== Intracellular metabolites of human BT-474 breast cancer cells after 24 h of 1 µM rotenone ==

BT-474 human breast cancer cells were treated with 1 µM rotenone or DMSO vehicle for 24 h before methanol extraction. Rotenone is a classic Complex I inhibitor that blocks mitochondrial NADH oxidation. The measurements cover a targeted set of amino acids, vitamins, nicotinamide cofactors and acyl-CoAs.

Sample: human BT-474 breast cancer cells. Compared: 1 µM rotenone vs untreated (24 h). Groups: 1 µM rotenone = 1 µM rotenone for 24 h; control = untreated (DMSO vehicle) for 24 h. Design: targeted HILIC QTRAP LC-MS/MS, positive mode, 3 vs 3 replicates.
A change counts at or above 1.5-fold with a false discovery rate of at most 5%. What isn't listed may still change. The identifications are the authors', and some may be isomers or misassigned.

Of 36 compounds tested, 9 were higher and 5 lower in “1 µM rotenone” than in “control”.

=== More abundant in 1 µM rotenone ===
4-Aminobenzoic acid: 8.2x; Lysine: 4.2x; Citrulline: 3x; Folic acid: 1.9x; Valine: 1.9x; NADH: 1.8x; Histidine: 1.6x; Tryptophan: 1.6x; Leucine: 1.5x.

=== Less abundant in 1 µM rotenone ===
Malonyl-CoA: 6.2x; Myristoyl-CoA: 2.1x; Pantothenic acid: 2.1x; NAD+: 1.9x; Acetyl-CoA: 1.6x.

Acetyl-CoA, malonyl-CoA and myristoyl-CoA are all lower, suggesting reduced supply of carbon for fatty acid synthesis when mitochondrial oxidation is blocked. NADH rises while NAD+ falls. Several essential amino acids, including valine, histidine, tryptophan and leucine, accumulate modestly.